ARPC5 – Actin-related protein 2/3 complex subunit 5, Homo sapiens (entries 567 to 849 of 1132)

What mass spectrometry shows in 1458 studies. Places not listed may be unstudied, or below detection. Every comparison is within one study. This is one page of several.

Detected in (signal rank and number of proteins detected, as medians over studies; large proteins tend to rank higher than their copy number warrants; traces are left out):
iPSC-derived cardiomyocyte differentiation culture  #1100 of 4400 (1 study)
hippocampus  #1100 of 4100 (4 studies, 860 to 3600)
pheochromocytoma cells  #1100 of 3600 (1 study)
intervertebral disc  #650 of 1400 (1 study)
HFFF-TERT fibroblasts (Homo sapiens with Human betaherpesvirus 5)  #1500 of 7000 (2 studies, 1200 to 1700)
HFFF2 cells (Homo sapiens with Human betaherpesvirus 5)  #1500 of 6800 (1 study)
pancreatic cancer cell lines  #1000 of 3500 (1 study)
MEL202 R625G-DEG cells  #1600 of 7900 (1 study)
honeycomb cyst airway  #1100 of 3500 (1 study)
SNU-C5 cells (Homo sapiens with Escherichia coli)  #1700 of 9100 (1 study)
bile  #800 of 2000 (2 studies, 730 to 870)
U2OS cells  #1400 of 5900 (16 studies, middle half 910 to 2200)
N/TERT-1 keratinocytes  #1500 of 6900 (1 study)
bone marrow stromal stem cells  #1100 of 3700 (1 study)
SK-N-BE(2) cells  #1400 of 6600 (2 studies, 280 to 2600)
fibroblasts (Homo sapiens with human cytomegalovirus)  #1500 of 6600 (1 study)
Tig120 fibroblasts  #1100 of 3500 (1 study)
HepG2 cells  #1400 of 6200 (19 studies, middle half 1100 to 1700)
testis  #1400 of 5700 (1 study)
A549 cells (Homo sapiens with Simian adenovirus Y25 with Severe acute respiratory syndrome coronavirus 2)  #1400 of 6400 (1 study)
H1688 cells  #840 of 2200 (1 study)
AC16 cells (Homo sapiens with Severe acute respiratory syndrome coronavirus 2)  #1200 of 4400 (1 study)
cultured cancer cells  #1600 of 8300 (1 study)
786-O cells  #840 of 2200 (1 study)
UM-UC-3 cells  #1300 of 5200 (1 study)
kidney  #980 of 3000 (7 studies, 640 to 1000)
cultured breast cell line  #1500 of 6900 (1 study)
OVCAR-8 cells  #1400 of 6000 (3 studies, 460 to 1600)
Panc 10.05 cells  #1300 of 5500 (1 study)
OVCAR-3 cells  #1700 of 8700 (2 studies, 500 to 2900)
pancreatic duct-like organoids  #1300 of 5200 (2 studies, 1200 to 1500)
iPSC-derived cardiomyocytes  #1200 of 4600 (8 studies, middle half 960 to 1800)
Huh-7 Lunet cells  #950 of 2700 (1 study)
enteroids  #1500 of 6300 (1 study)
MOLT-4 cells  #1400 of 5600 (2 studies, 1200 to 1600)
SNU-C5 cells  #1600 of 8000 (1 study)
HPDE cells  #920 of 2500 (1 study)
imBMEP-A cells  #1100 of 3500 (1 study)
LM2 cells  #1600 of 7400 (1 study)
1321N1 cells  #1900 of 11000 (1 study)
DKFZ-BT66 cells  #1400 of 5700 (1 study)
tear fluid and conjunctival cells  #610 of 1100 (1 study)
induced pluripotent stem cells  #1600 of 7000 (18 studies, middle half 1200 to 2600)
ERα-CALUX cells  #1300 of 4700 (1 study)
iPSC-derived neuronal cells  #1600 of 7600 (1 study)
prostate cancer cells  #1700 of 8400 (2 studies, 770 to 2700)
colon cancer cells  #1500 of 6100 (1 study)
H1792 cells  #1000 of 2900 (1 study)
MDA-MB-231-LM2 cells  #1400 of 5600 (1 study)
nasal mucosa  #930 of 2400 (2 studies, 560 to 1300)
IMR-32 cells  #1100 of 3200 (1 study)
HLE-B3 cells  #1300 of 4600 (1 study)
LUHMES cells  #1300 of 4700 (2 studies, 860 to 1700)
amygdala  #790 of 1700 (1 study)
HD-MB03 cells  #1200 of 4300 (2 studies, 840 to 1700)
H9 embryonic stem cells  #1300 of 4600 (1 study)
H4 neuroglioma cells  #1100 of 3500 (1 study)
NBL-S cells  #1200 of 3900 (1 study)
BE(2)-C cells  #1400 of 5400 (2 studies, 1300 to 1500)
SQ20B cells  #1100 of 3200 (1 study)
differentiated neural progenitor cells  #1500 of 5900 (1 study)
HEK293T cells (Homo sapiens with Severe acute respiratory syndrome coronavirus 2)  #1400 of 5200 (1 study)
293T cells (Homo sapiens with Severe acute respiratory syndrome coronavirus 2)  #1700 of 7600 (1 study)
craniopharyngioma  #1400 of 5300 (1 study)
H226 cells  #1100 of 3100 (1 study)
pancreatic neuroendocrine neoplasm  #1600 of 7000 (1 study)
stem cell-derived cardiomyocyte aggregates  #1200 of 4000 (1 study)
T47D cells  #1300 of 4800 (7 studies, 1100 to 2300)
Huh7 cells (Homo sapiens with Zika virus)  #830 of 1800 (1 study)
HFFF-TERT fibroblasts (Homo sapiens with human cytomegalovirus)  #1500 of 5800 (1 study)
OE19 cells  #1100 of 3200 (1 study)
colon mucosa  #1200 of 3700 (4 studies, 750 to 1500)
iPSC-derived podocytes  #1200 of 3400 (1 study)
SK-N-SH cells (Homo sapiens with West Nile virus)  #1100 of 3200 (1 study)
COR-L24 cells  #1800 of 8500 (1 study)
tumor pericytes  #1500 of 5600 (1 study)
coronary artery  #590 of 880 (1 study)
C3A cells  #1200 of 3400 (1 study)
HAP1 cells  #1700 of 7000 (12 studies, middle half 1100 to 1900)
thyroid  #900 of 2000 (2 studies, 860 to 950)
HCCLM3 cells  #1500 of 5800 (1 study)
CHME3 cells  #1200 of 3800 (1 study)
glioma stem cells  #1700 of 7000 (3 studies, 1300 to 2000)
OMM2.3 cells  #1200 of 3300 (1 study)
ventricular zone  #1000 of 2600 (1 study)
embryonic stem cells  #1700 of 7100 (6 studies, 1000 to 2900)
HEK293T cells  #1500 of 5300 (45 studies, middle half 1100 to 2300)
iPSC-derived cardiac cells  #1700 of 6800 (1 study)
iPS cells  #1700 of 7100 (2 studies, 1200 to 2200)
left atrium  #1500 of 5300 (1 study)
SK-N-SH cells (Homo sapiens with Japanese encephalitis virus)  #1100 of 3200 (1 study)
SUIT-2.028 cells  #850 of 1700 (1 study)
heart left ventricle  #1500 of 5500 (3 studies, 1200 to 1700)
placenta  #810 of 1600 (3 studies, 330 to 990)
monocytes (Homo sapiens with Zika virus)  #1100 of 2800 (1 study)
A549 cells (Homo sapiens with Human adenovirus C serotype 5)  #1500 of 5600 (1 study)
NCI-H1568 cells  #1700 of 7200 (1 study)
TT cells  #1900 of 8100 (1 study)
Ewing sarcoma cells  #1800 of 7300 (1 study)
left atrial appendage  #970 of 2200 (1 study)
K562 cells  #1600 of 6200 (20 studies, middle half 1200 to 2000)
HEL cells  #1500 of 5500 (1 study)
sperm  #1500 of 5000 (5 studies, 1200 to 2700)
MEG-01 cells  #1800 of 7300 (2 studies, 610 to 2900)
pancreatic stroma  #930 of 2000 (1 study)
RERF-LC-KJ cells  #1200 of 3300 (1 study)
fibroblasts (Homo sapiens with Human betaherpesvirus 5)  #1700 of 6900 (1 study)
HaCaT cells (Homo sapiens with Human alphaherpesvirus 1)  #1600 of 5800 (1 study)
SK-MEL-239 cells  #1400 of 4700 (1 study)
adipocytes  #1300 of 3700 (2 studies, 940 to 1600)
urothelial tumor cells  #1300 of 3700 (1 study)
ABC-1 cells  #1200 of 3300 (1 study)
placenta barrier model  #1800 of 7000 (1 study)
stem cell-derived cerebral organoids  #1600 of 5600 (1 study)
white matter  #1500 of 5200 (2 studies, 740 to 2300)
MCF7 and T47D cells  #1800 of 7400 (1 study)
WM-266-4 cells  #1000 of 2500 (1 study)
SK-N-BE(2)-C cells  #1500 of 4700 (1 study)
hepatocyte spheroids  #1200 of 3200 (3 studies, 930 to 1800)
mesangial cells  #1800 of 6800 (1 study)
upper respiratory tract swabs (Homo sapiens with Severe acute respiratory syndrome coronavirus 2)  #740 of 1200 (1 study)
451Lu cells  #1400 of 4000 (1 study)
olfactory bulb  #1200 of 3000 (2 studies, 650 to 1700)
skeletal muscle fibers  #1000 of 2100 (2 studies, 970 to 1000)
SK-N-SH cells  #1200 of 3300 (1 study)
SU.86.86 cells  #1900 of 7900 (1 study)
pluripotent stem cell-derived neurons  #1400 of 4100 (1 study)
BT-20 cells  #1700 of 6000 (2 studies, 670 to 2700)
medulla oblongata  #1200 of 2900 (1 study)
interventricular septum  #1600 of 5400 (1 study)
SF188 cells  #1200 of 2800 (1 study)
PL45 cells  #1100 of 2500 (1 study)
T-REx-293 cells  #1900 of 7100 (2 studies, 1500 to 2200)
MO3.13 cells  #910 of 1700 (3 studies, 330 to 940)
H292 cells  #910 of 1700 (1 study)
OMM2.5 cells  #1300 of 3400 (1 study)
WPMY-1 cells  #1200 of 3100 (1 study)
HSMM-C3 cells  #1400 of 4100 (1 study)
Huh7 cells (Homo sapiens with SARS coronavirus)  #1800 of 6500 (1 study)
HFE145 cells  #1100 of 2400 (1 study)
cortical organoids  #1600 of 4900 (4 studies, 1100 to 2100)
LNCaP cells  #1700 of 6000 (7 studies, 860 to 2300)
PNT1A cells  #1600 of 5300 (1 study)
NUGC cells  #1100 of 2200 (1 study)
metastatic pancreatic ductal adenocarcinoma tumor  #1900 of 7000 (1 study)
exocrine pancreas parenchyma  #1100 of 2500 (1 study)
ChiPS4 cells  #1400 of 3900 (1 study)
liver microtissues  #820 of 1300 (1 study)
cortical neurons  #1100 of 2200 (1 study)
middle temporal gyrus  #1300 of 3200 (1 study)
NCI-H838 cells  #1300 of 3100 (1 study)
BxPC-3 cells  #1300 of 3300 (3 studies, 710 to 1300)
HCT116 cells  #1700 of 5400 (32 studies, middle half 1200 to 2100)
synovial membrane  #1900 of 7000 (1 study)
bone marrow plasma cells  #1600 of 4900 (2 studies, 670 to 2500)
MDA-MB-415 cells  #1500 of 4000 (1 study)
temporal cortex  #1600 of 4800 (2 studies, 1000 to 2200)
H1944 cells  #1200 of 2700 (1 study)
semen  #980 of 1800 (1 study)
diffuse intrinsic pontine glioma cells  #1200 of 2600 (1 study)
CHLA-266 cells  #1200 of 2700 (1 study)
OV81.2 cells  #2000 of 7200 (1 study)
hepatocytes  #1400 of 3500 (7 studies, 940 to 1700)
decidua  #1000 of 1900 (1 study)
glioblastoma stem cells  #1400 of 3400 (1 study)
HGEK-16 gingival keratinocytes (Homo sapiens with Aggregatibacter aphrophilus)  #1300 of 3300 (1 study)
PeTa cells  #1400 of 3700 (1 study)
C1R cells  #1100 of 2200 (1 study)
MKN cells  #1100 of 2200 (1 study)
brain  #1600 of 4500 (4 studies, 690 to 1900)
293T cells  #1700 of 5400 (2 studies, 1700 to 1800)
Huh7 cells (Homo sapiens with Poliovirus)  #1000 of 1800 (1 study)
HFE cells  #970 of 1700 (1 study)
HGEK-16 gingival keratinocytes (Homo sapiens with Aggregatibacter aphrophilus with Aggregatibacter actinomycetemcomitans)  #1400 of 3300 (1 study)
A673 cells  #1800 of 5900 (2 studies, 1300 to 2400)
intestinal epithelial cell monolayers  #1800 of 5500 (1 study)
A431/CCKBR cells  #1400 of 3500 (1 study)
HepaRG cells  #1100 of 2200 (3 studies, 870 to 1300)
aortic smooth muscle cells  #1700 of 5300 (1 study)
temporal lobe  #1500 of 3800 (1 study)
Huh7 cells (Homo sapiens with MERS coronavirus)  #2000 of 6900 (1 study)
frontal cortex  #1500 of 3900 (4 studies, 1100 to 2200)
KYSE-270 cells  #2200 of 8300 (1 study)
prefrontal cortex  #990 of 1600 (3 studies, 950 to 3300)
H4 cells  #1800 of 5100 (1 study)
WI-38 cells  #1200 of 2500 (1 study)
pancreatic β-like cell spheroids  #1200 of 2400 (1 study)
HMy2.C1R cells  #2200 of 7700 (1 study)
TIG-3 cells  #2000 of 6700 (1 study)
small airway  #1300 of 2600 (1 study)
triple-negative breast cancer cells  #1200 of 2300 (1 study)
WaGa cells (Homo sapiens with Merkel cell polyomavirus)  #1600 of 4200 (1 study)
RKO cells  #1900 of 5900 (7 studies, 830 to 2300)
carotid artery  #1200 of 2200 (1 study)
proximal tubular epithelial cells  #2000 of 6400 (1 study)
sensorimotor cortex  #1500 of 3200 (1 study)
right atrium  #1900 of 5200 (2 studies, 1500 to 2200)
Flp-In T-REx 293 cells  #2300 of 8300 (1 study)
MDA-MB-468 cells  #1900 of 5600 (5 studies, 1300 to 2500)
lymphoblastoid cells  #1600 of 3600 (2 studies, 1400 to 1700)
PSN1 cells  #2400 of 8900 (1 study)
QH cells  #1500 of 3500 (1 study)
urinary bladder  #1800 of 4600 (1 study)
cervical squamous cell carcinoma cells  #2100 of 6300 (1 study)
HGEK-16 gingival keratinocytes  #1400 of 3100 (1 study)
cerebral cortex  #1900 of 5500 (4 studies, 880 to 2400)
C-28/I2 cells  #1600 of 3800 (1 study)
SCC-25 cells  #1500 of 3300 (1 study)
midbrain organoids  #1700 of 4400 (2 studies, 1600 to 1900)
cancer cell lines  #2200 of 6900 (2 studies, 2000 to 2400)
NCI-H929 cells  #2400 of 8500 (1 study)
mammary xenograft tumor (Homo sapiens with Mus musculus)  #2400 of 8100 (1 study)
left ventricle  #1900 of 5000 (5 studies, 1500 to 2500)
dorsolateral prefrontal cortex  #1400 of 2800 (1 study)
SCaBER cells  #2000 of 5400 (1 study)
NCI-H660 cells  #2600 of 9500 (1 study)
left ventricle myocardium  #1400 of 2800 (1 study)
neural stem cell spheroids  #1400 of 2600 (1 study)
right atrial appendage  #1700 of 3900 (1 study)
iPSC-derived cortical neurons  #2000 of 5500 (2 studies, 810 to 3200)
metastatic tumor  #1200 of 2100 (1 study)
internal thoracic artery endothelial cells  #1500 of 3000 (1 study)
2102Ep cells  #1500 of 3200 (1 study)
urothelial tumoroids  #1700 of 3800 (1 study)
acute myeloid leukemia cells  #1800 of 4300 (1 study)
heart  #1500 of 2800 (3 studies, 540 to 1700)
Ewing sarcoma xenograft tumors (Homo sapiens with Mus musculus)  #2100 of 5600 (1 study)
BJ fibroblasts  #1400 of 2500 (1 study)
Huh7 cells (Homo sapiens with Dengue virus)  #1200 of 1800 (1 study)
epithelial cells  #1500 of 2900 (1 study)
HGEK-16 gingival keratinocytes (Homo sapiens with Aggregatibacter actinomycetemcomitans)  #1600 of 3300 (1 study)
SCC61 cells  #1600 of 3300 (1 study)
LS1034 cells  #2500 of 7900 (1 study)
Expi293F cells  #1700 of 3400 (1 study)
myocardium  #1500 of 2800 (1 study)
SW480 and SW620 cells  #1800 of 3700 (1 study)
NUGC-4 cells  #1400 of 2300 (1 study)
T2 cells  #2000 of 4700 (1 study)
endothelial cells  #1900 of 4300 (1 study)
embryoid bodies  #2500 of 7200 (1 study)
NCI-H292 cells  #1300 of 2000 (1 study)
SNU-423 cells  #2400 of 6600 (1 study)
UPMM2 cells  #1600 of 3000 (1 study)
MKL-1 cells (Homo sapiens with Merkel cell polyomavirus)  #1900 of 3900 (1 study)
right ventricle myocardium  #1600 of 2600 (1 study)
Hep3B2.1-7 cells  #2500 of 6600 (1 study)
occipital cortex  #1900 of 3800 (1 study)
UPMD2 cells  #1800 of 3200 (1 study)
prostate tumor orthograft (Homo sapiens with Mus musculus)  #1700 of 3000 (1 study)
kidney tubulointerstitium  #2600 of 6800 (1 study)
HepAD38 cells  #2100 of 4400 (1 study)
NT2-D1 cells  #2200 of 4800 (1 study)
iPSC-derived cardioids  #2200 of 4600 (1 study)
Purkinje cells  #1900 of 3400 (1 study)
OE33 cells  #2200 of 4600 (2 studies, 2100 to 2300)
KM12L4a cells  #2500 of 5600 (1 study)
dental plaque (microbial community with Homo sapiens)  #1700 of 2500 (1 study)
naive pluripotent stem cells  #2200 of 4300 (1 study)
muscle-tendon tissue  #1900 of 3000 (1 study)
lung microvascular endothelial cells  #2300 of 4600 (1 study)
renal proximal tubular epithelial cells (Homo sapiens with BK polyomavirus)  #3000 of 7500 (1 study)
premotor cortex  #2100 of 3700 (1 study)
renal proximal tubular epithelial cells  #3000 of 7500 (1 study)
SK-N-BE(2) cells (Homo sapiens with Human alphaherpesvirus 3)  #2600 of 5600 (1 study)
soleus muscle  #2400 of 4700 (2 studies)
VCaP cells  #3000 of 6300 (2 studies, 2400 to 3500)
HMC3 cells  #3400 of 8100 (2 studies, 2300 to 4500)
KMS-34 cells  #2600 of 4700 (1 study)
MCF7-TR cells  #2200 of 3100 (1 study)
urothelial cells  #3400 of 7500 (1 study)
D283 Med cells  #3900 of 9600 (1 study)
urothelial cells (Homo sapiens with BK polyomavirus)  #3500 of 7500 (1 study)
RH36 cells  #2700 of 4300 (1 study)
CA1 region of hippocampus  #3000 of 5300 (1 study)
entorhinal cortex  #3100 of 4800 (1 study)
PEO1 cells  #3600 of 6300 (1 study)
OV231 cells  #4100 of 7200 (1 study)

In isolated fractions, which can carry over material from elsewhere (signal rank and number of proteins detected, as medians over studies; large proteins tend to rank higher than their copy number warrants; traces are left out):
HL-60 cells, nucleus  #53 of 1900 (1 study)
foreskin fibroblasts, nucleus  #86 of 4500 (1 study)
foreskin fibroblasts, cytoplasm  #200 of 5900 (1 study)
iPSC-derived motor neurons, synaptosomes  #160 of 3300 (1 study)
monocyte-derived macrophages, culture medium  #94 of 930 (1 study)
THP-1 macrophages, culture medium  #110 of 970 (3 studies, 76 to 160)